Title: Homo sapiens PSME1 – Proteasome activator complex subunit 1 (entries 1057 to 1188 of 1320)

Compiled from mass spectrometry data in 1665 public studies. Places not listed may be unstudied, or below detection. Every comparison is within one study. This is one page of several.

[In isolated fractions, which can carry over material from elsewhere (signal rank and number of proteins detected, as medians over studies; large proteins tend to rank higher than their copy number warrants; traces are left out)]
- ASC52telo cells, extracellular vesicles: no. 980 of 3700 (1 study)
- angular gyrus, sarkosyl-insoluble fraction: no. 1000 of 4000 (1 study)
- MDA-MB-231 cells, nucleus: no. 1100 of 4600 (1 study)
- A549 cells, late endosomes (Homo sapiens with Influenza A virus): no. 1400 of 7200 (1 study)
- fibroblasts, mitochondria-enriched membranes: no. 920 of 3100 (1 study)
- BEAS-2B cells, nucleus: no. 1000 of 3600 (1 study)
- A549 cells, early endosomes (Homo sapiens with Influenza A virus): no. 1400 of 7400 (1 study)
- NB-EBC1 cells, plasma membrane: no. 1200 of 5000 (1 study)
- LAPC-4 cells, extracellular vesicles: no. 1400 of 5600 (1 study)
- cerebral cortex, synaptoneurosomes: no. 1400 of 5400 (1 study)
- Huh7 cells, cytoplasm: no. 1600 of 5700 (1 study)
- metastatic melanoma tissue, extracellular vesicles: no. 1700 of 6000 (1 study)

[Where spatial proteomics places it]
- proteasome: Flp-In 293 cells, U2OS cells, HEK293 cells, iPSC-CMs, CFBE41o- cells, A549 cells
- cytosol: U2OS cells, NCI-H727 cells, HFFF2 cells, SGBS adipocytes, SGBS preadipocytes, THP-1 cells, HaCaT cells
- cytoplasm: MRC-5 cells, fibroblasts, liver, HCT116 cells

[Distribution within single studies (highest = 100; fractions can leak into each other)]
- haematopoietic and lymphoid cancer cell lines 100, large intestine cancer cell lines 79, breast cancer cell lines 76, kidney cancer cell lines 67, down to bone cancer cell lines 24
- ABC-1 cells 100, RERF-LC-KJ cells 24, PC-3 cells 16
- LCC2 cells 100, HCC1937 cells 92, HCC70 cells 92, HCC1187 cells 83, down to HCC1569 cells 45
- MCF7 cells 100, SUM149PT cells 75, BT-20 cells 68, MDA-MB-157 cells 65, down to T47D cells 49
- HCC1937 cells 100, SUM185PE cells 85, MDA-MB-231 cells 62, MDA-MB-468 cells 54, down to HCC1599 cells 28
- neural progenitor cells 100, induced pluripotent stem cells 55, cortical neurons 35
- Kupffer cells 100, hepatocytes 77, liver sinusoidal endothelial cells 33, hepatic stellate cells 20
- foreskin fibroblasts 100, induced pluripotent stem cells 33, embryoid bodies 27
- RKO cells 100, HT-29 cells 62, induced pluripotent stem cells 24
- foreskin fibroblasts 100, embryoid bodies 73, embryonic stem cells 50
- foreskin fibroblasts 100, embryoid bodies 85, embryonic stem cells 47
- ACHN cells 100, Caki-2 cells 95, Caki-1 cells 71, A-498 cells 64, down to ECRF24 cells 9
- REH cells cell surface 100, SEM cells cell surface 76, TOM-1 cells cell surface 65, BV-173 cells cell surface 49, down to SUP-B15 cells cell surface 38
- SD-1 cells 100, RS4;11 cells 79, SET-2 cells 76, ME-1 cells 71, down to PLB-985 cells 15
- RPMI-7951 cells 100, SH-4 cells 67, SK-MEL-1 cells 67, A375 cells 66, down to G-361 cells 36
- TT cells 100, COR-L24 cells 66, SU.86.86 cells 51, KYSE-270 cells 25
- foreskin fibroblasts 100, embryonic stem cells 70, 2102Ep cells 26
- NUGC cells 100, MKN cells 93, HFE cells 40
- Jurkat cells 100, SK-N-AS cells 86, CAL-33 cells 70, HEK293T cells 15
- stromal vascular fraction 100, white adipose tissue 58, adipocytes 39
- RPE1 cells 100, HCT116 cells 90, U2OS cells 78, HEK293T cells 39
- SNU-387 cells 100, HepG2 cells 97, HuH-1 cells 51, PH5CH hepatocytes 40, down to SNU-182 cells 5
- MCF7 cells 100, Jurkat cells 75, A431 cells 75, NCI-H2030 cells 64, down to K562 cells 16
- U266 cells extracellular vesicles 100, MM.1S cells extracellular vesicles 42, H929 cells extracellular vesicles 25
- SW1990 cells 100, Panc 10.05 cells 58, HPAC cells 53, AsPC-1 cells 32, down to MIA PaCa-2 cells 24
- SNU-387 cells 100, HepG2 cells 98, PH5CH-LTm cells 59, PH5CM-LTb1 cells 56, down to SNU-182 cells 6
- PANC-1 cells 100, PANC-1 and stellate cell co-culture 88, pancreatic stellate cells 40
- CaOV3 cells 100, OVSAHO cells 90, KURAMOCHI cells 75, A2780 cells 56, down to ES-2 cells 18
- gastric tumor tissue immune cells 100, gastric tumor tissue 64, gastric tumor stroma 46
- fractions of neural stem cells: cytosol 100, whole 97, nucleus 19
- NOMO-1 cells 100, MOLM-16 cells 91, K562 cells 18

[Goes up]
- human 22Rv1 prostate cancer cells; PeS-9 (4 µM, 48 h) vs DMSO vehicle: 1.6× (n=3)
- human A375 melanoma cells; vemurafenib (24 h) vs untreated: 1.7× (n=3)
- human A549 cells expressing doxycycline-induced V5-tagged proteins; IFNα (500 U/ml, 16 h) vs no IFNα, in V5-EGFP expressing cells: 1.5× (n=3)
- human A549 cells with doxycycline-induced expression of a V5-tagged protein; interferon alpha (500 U/mL, 16 h) vs untreated, in eGFP-expressing cells: 1.9× (n=3)
- human A549 lung epithelial cells carrying an ISG15-promoter Renilla reporter (AIR cells); wild-type IFN-beta 10x vs mock: 1.8× (n=3)
- human A549 lung epithelial cells carrying an ISG15-promoter Renilla reporter (AIR cells); IFN-beta deltaS13 1x vs mock: 2× (n=3)
- human A549 lung epithelial cells carrying an ISG15-promoter Renilla reporter (AIR cells); IFN-beta deltaS13 10x vs mock: 2.5× (n=3)
- human stem cell-derived lung alveolar type II epithelial cells; nsp15 H235A EndoU mutant vs wild-type SARS-CoV-2 (72 h): 1.5× (n=3)
- ascending colon biopsies from pediatric patients; Crohn's disease affected area vs control: 1.9× (n=32)
- ascending colon biopsies from pediatric patients; ulcerative colitis affected area vs control: 1.5× (n=30)
- immortalized fetal human astrocytes (SV40); interferon-gamma vs untreated: 1.5× (n=3)
- primary human brain astrocytes cultured from healthy cortical tissue; SARS-CoV-2 infection vs mock: 1.7× (n=3)
- chromatin fraction of human BLaER1 cells; 24 h after induction vs uninduced, both DMSO vehicle: 2× (n=3)
- blood plasma fractions of elderly patients after depletion of abundant proteins; activated platelet-rich plasma vs platelet-poor plasma: 1.9× (n=32)
- large extracellular vesicles isolated from blood plasma of healthy adults; 7 days storage vs immediate processing, citrate tube: 4.5× (n=3)
- high-abundance-protein-depleted serum from adult humans; COVID-19 patients vs healthy controls: 1.6× (n=7)
- cultured human brain endothelial cells; interferon gamma vs untreated: 2.2× (n=3)
- human BT-549 breast cancer cells vs human MCF-10A breast epithelial cells; BT-549 triple-negative breast cancer cells vs non-tumorigenic MCF-10A cells: 1.5× (n=9)
- human Calu-3 cells; SARS-CoV-2 infection (24 h) vs mock: 2.2× (n=3)
- human Calu-3 lung adenocarcinoma cells; ancestral SARS-CoV-2 (7 days) vs UV-inactivated ancestral virus: 1.4× (n=3)
- human Calu-3 lung adenocarcinoma cells; ancestral SARS-CoV-2 (7 days) vs not infected: 1.5× (n=3)
- human Calu-3 lung adenocarcinoma cells; alpha variant SARS-CoV-2 (7 days) vs not infected: 1.5× (n=3)
- engineered cardiac microtissues from human embryonic stem cell-derived cardiomyocytes and fibroblasts; hESC-macrophage engraftment vs no macrophages, day 3: 1.9× (n=7)
- engineered cardiac microtissues from human embryonic stem cell-derived cardiomyocytes and fibroblasts; hESC-macrophage engraftment vs no macrophages, day 14: 1.6× (n=9)
- chronically stimulated human primary CD8+ T cells expanded in culture; TWS119 (7 µmol/L) vs DMSO: 1.6× (n=3)
- human cerebral organoids derived from stem cells; day 43 vs day 0 of differentiation: 1.4× (n=4)
- human cerebral organoids derived from stem cells; day 70 vs day 0 of differentiation: 1.4× (n=4)
- human cerebral organoids derived from stem cells; day 120 vs day 0 of differentiation: 1.4× (n=4)
- cerebrospinal fluid from human donors; 0.1% blood spike-in vs no blood: 14× (n=4)
- cerebrospinal fluid from human donors; 1% blood spike-in vs no blood: 100× (n=4)
- cerebrospinal fluid from human patients; subarachnoid hemorrhage vs control: 1.7× (n=4)
- colorectal cancer patient-derived organoid cells expanded in culture; interferon gamma (600 ng/ml, 48 h) vs DMSO vehicle control: 2.2× (n=3)
- 10-week cortical organoids differentiated from human induced pluripotent stem cells vs human induced pluripotent stem cells (UCLiOO017-A-1 line); cortical organoids (IDMA medium) vs undifferentiated iPSCs: 1.5× (n=3)
- embryoid bodies differentiated from human H9 embryonic stem cells vs human H9 embryonic stem cells; embryoid body differentiation vs undifferentiated stem cells: 1.4× (n=3)
- embryoid bodies differentiated from human HS980 embryonic stem cells vs human HS980 embryonic stem cells; embryoid body differentiation vs undifferentiated stem cells: 1.8× (n=3)
- pan-cytokeratin-positive keratinocytes laser-microdissected from FFPE skin biopsies of people; DRESS vs healthy skin: 2.1× (n=5)
- pan-cytokeratin-positive keratinocytes laser-microdissected from FFPE skin biopsies of people; toxic epidermal necrolysis vs healthy skin: 2× (n=5)
- human HAP1 cells; USP18 knockout vs wild type, both treated with IFN: 2.7× (n=3)
- human HAP1 cells; IFNα2a vs untreated, in USP18 knockout: 4.8× (n=3)
- human HAP1 wild-type cells; IFNγ vs untreated: 2.2× (n=3)
- human HAP1 TAP2 knockout cells; IFNγ vs untreated, in TAP2 knockout cells: 2.5× (n=3)
- human HEK293T cells; chronic heat stress 39 °C for 4 days vs 37 °C, Hsp90α knockout: 1.6× (n=3)
- human HEK293T cells; DMAC1 knockout vs wild type: 1.6× (n=3)
- lysosomes purified from human HEK293T cells; LYSET knockout vs wild type: 2.5× (n=3)
- human induced pluripotent stem cells undergoing hepatogenic differentiation; day 12 of HC3X differentiation vs day 0 undifferentiated: 2.2× (n=4)
- human induced pluripotent stem cells undergoing hepatogenic differentiation; day 20 of HC3X differentiation vs day 0 undifferentiated: 2.2× (n=4)
- human HFF-1 foreskin fibroblasts; HCMV infection (48 h) vs mock, in ZAP knockout cells: 1.5× (n=4)
- human HT-1080 fibrosarcoma cells; miR-940 overexpression vs control pre-miR transfection: 1.5× (n=4)
- human HT-29 colorectal adenocarcinoma cells; 25 µM mitragynine (24 h) vs DMSO vehicle: 1.8× (n=5)
- secretome (conditioned medium) of human Huh-7 cells; 5 uM alpha-amanitin (24 h) vs DMSO control: 1.3× (n=2)
- human Huh7.5 hepatoma cells transduced with lentivirus; Zika virus infection vs mock, in empty-vector control cells: 1.8× (n=4)
- human Huh7.5 hepatoma cells transduced with lentivirus; dengue virus 2 infection vs mock, in empty-vector control cells: 1.9× (n=5)
- human imBMEP-A immortalized bone marrow erythroid progenitor cells; day 7 vs day 0 of differentiation: 3.4× (n=8)
- NP-40-insoluble fraction of human IMR90 lung fibroblasts; replicative senescent vs proliferative: 1.6× (n=4)
- H9 human embryonic stem cells differentiating into induced neurons by NGN2 induction; day 8 vs day 0 of neuronal differentiation: 1.7× (n=2)
- H9 human embryonic stem cells differentiating into induced neurons by NGN2 induction; day 10 vs day 0 of neuronal differentiation: 2.2× (n=2)
- infrarenal abdominal aorta tissue from human adults; aneurysm tissue without thrombus vs control aorta: 1.9× (n=5)
- small extracellular vesicles from the supernatant of human iPSC-derived astrocytes; JC polyomavirus infection (day 28) vs mock infection: 1.7× (n=4)
- small extracellular vesicles from the supernatant of human iPSC-derived astrocytes; TNFα and IL-1β stimulation (14 days) vs unstimulated: 3.3× (n=5)
- human iPSC-derived cardiomyocytes; day 60 vs day 5 of maturation, cTnC D65A mutant: 1.9× (n=3)
- human induced pluripotent stem cells differentiated into keratinocytes in culture; day 17 of differentiation vs day 0: 2.4× (n=5)
- macrophages differentiated from human induced pluripotent stem cells; IFNγ plus LPS (48 h) vs untreated: 2.3× (n=3)
- macrophages differentiated from human induced pluripotent stem cells; IFNγ plus LPS vs IL-4 (48 h): 2× (n=3)
- human jejunal enteroids derived from adult stem cells; basal-out suspension culture vs Matrigel culture, both in differentiation medium for 6 days: 1.7× (n=4)
- human jejunal enteroids derived from adult stem cells; apical-out suspension culture vs Matrigel culture, both in differentiation medium for 6 days: 2.4× (n=4)
- human JeKo-1 mantle cell lymphoma cells with CRISPR activation; CTL019 CAR-T cells (3 days) vs no CAR-T cells, non-targeting control: 1.7× (n=3)
- human K029A melanoma cells; chronic BRAF-inhibitor resistant vs parental, both DMSO-treated: 1.8× (n=3)
- human K562 cells; HSP90beta knockout vs empty vector: 1.6× (n=5)
- lysosomes isolated by Lyso-IP from human K562 CRISPRi cells (total lysosomal extract); ATP6V1E1 knockdown vs non-targeting control: 1.8× (n=3)
- adjacent non-tumour kidney tissue from patients with chromophobe renal cell carcinoma; chromophobe renal cell carcinoma tumour vs adjacent healthy kidney tissue: 1.9× (n=10)
- immortalized human KM155C25 skeletal muscle satellite cells; differentiation day 1 (24 h) vs proliferating myoblasts (day -1): 1.3× (n=3)
- immortalized human KM155C25 skeletal muscle satellite cells; differentiation day 2 (48 h) vs proliferating myoblasts (day -1): 1.5× (n=3)
- immortalized human KM155C25 skeletal muscle satellite cells; differentiation day 3 (72 h) vs proliferating myoblasts (day -1): 1.8× (n=3)
- immortalized human KM155C25 skeletal muscle satellite cells; differentiation day 4 (96 h) vs proliferating myoblasts (day -1): 2.1× (n=3)
- human LUHMES cells differentiated towards neurons in culture; day 15 of differentiation vs day 0, wild type: 1.7× (n=3)
- airway cells laser-microdissected from human lung tissue sections; fibrotic honeycomb airways vs non-fibrotic control airways: 2.3× (n=6)
- human MDA-MB-231 breast cancer cells; palbociclib (7 days) vs DMSO, in serum-containing medium: 1.5× (n=2)
- human MDA-MB-231 breast cancer cells; palbociclib (7 days) vs DMSO, serum-free medium for the last 24 h: 1.5× (n=3)
- serum-free culture medium of human MDA-MB-231 breast cancer cells; palbociclib (7 days) vs DMSO: 1.6× (n=3)
- human MDA-MB-231 triple-negative breast cancer cells; radioresistant vs parental (radiosensitive): 1.7× (n=3)
- extracellular vesicles secreted by human MOLM-14 acute myeloid leukemia cells; 100 nM crenolanib vs DMSO control: 1.5× (n=3)
- extracellular vesicles secreted by human MOLM-14 acute myeloid leukemia cells; 10 nM crenolanib plus 50 nM HPI-1 vs DMSO control: 1.6× (n=3)
- human NCI-H1944 lung adenocarcinoma cells; IFN-γ (24 h) vs no IFN-γ, both with negative control siRNA: 1.4× (n=3)
- human NCI-H1944 lung adenocarcinoma cells; IFN-γ (48 h) vs no IFN-γ, both with negative control siRNA: 1.7× (n=3)
- human NCI-H1944 lung adenocarcinoma cells; IFN-γ (24 h) vs no IFN-γ, both with PTP4A1 siRNA: 1.5× (n=3)
- human NCI-H1944 lung adenocarcinoma cells; IFN-γ (48 h) vs no IFN-γ, both with PTP4A1 siRNA: 1.9× (n=3)